Pseudomonas aeruginosa pckA (Phosphoenolpyruvate carboxykinase (ATP))

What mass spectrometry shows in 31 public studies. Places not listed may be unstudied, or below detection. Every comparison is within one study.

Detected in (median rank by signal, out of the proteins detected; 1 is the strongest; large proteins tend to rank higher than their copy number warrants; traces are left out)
cultured cells (Pseudomonas aeruginosa with Pseudomonas phage WCHPA-P1) [no. 30 of 3400 (1 study)]
cultured cells (Pseudomonas aeruginosa with Pseudomonas phage phiKZ) [no. 93 of 3000 (2 studies, 88 to 98)]
intracellular in epithelial cells (Pseudomonas aeruginosa with Homo sapiens) [no. 210 of 4200 (1 study)]
cultured cells [no. 170 of 2500 (22 studies, middle half 120 to 260)]
pellicle biofilm [no. 370 of 1800 (1 study)]
cultured cells (Pseudomonas aeruginosa with Achromobacter xylosoxidans) [no. 260 of 840 (1 study)]

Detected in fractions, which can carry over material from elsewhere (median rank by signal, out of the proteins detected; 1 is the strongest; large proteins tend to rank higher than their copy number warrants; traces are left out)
cultured cells, cell surface [no. 53 of 930 (1 study)]
cultured cells, culture medium [no. 38 of 440 (3 studies, 32 to 89)]
cultured cells, soluble fraction [no. 160 of 2200 (1 study)]
cultured cells, membranes [no. 340 of 3600 (1 study)]
cultured cells, extracellular vesicles [no. 500 of 1800 (1 study)]

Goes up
oxaborole-resistant mutant 10 vs wild type — Pseudomonas aeruginosa cultured in LB medium to early stationary phase — 1.7x (n=4)
oxaborole-resistant mutant 11 vs wild type — Pseudomonas aeruginosa cultured in LB medium to early stationary phase — 1.6x (n=4)
nutrient-replete growth vs 48 h nitrogen starvation — Pseudomonas aeruginosa UCBPP-PA14 cells in MOPS minimal medium — 5.1x (n=4)
3 h vs 1 h of growth — Pseudomonas aeruginosa PA14 liquid cultures — 1.5x (n=4)

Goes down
carbenicillin (4 h) vs untreated 4 h control — Pseudomonas aeruginosa clinical isolate LESB58 grown in cation-adjusted Mueller-Hinton broth — 1.6x (n=4)